# Large ribosomal subunit protein bL20 (rplT), Yersinia pestis

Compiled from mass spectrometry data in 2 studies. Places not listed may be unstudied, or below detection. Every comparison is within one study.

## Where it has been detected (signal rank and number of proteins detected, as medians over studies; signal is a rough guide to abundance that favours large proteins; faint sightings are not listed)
* cultured cells | #43 of 1600 (1 study)
* flea proventriculus (Yersinia pestis with Xenopsylla cheopis) | #98 of 1300 (1 study)

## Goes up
* Yersinia pestis KIM10+ grown in LB broth at 37 °C to mid-exponential phase; hdfR deletion vs wild type, grown at 37 °C: 1.6× (n=5)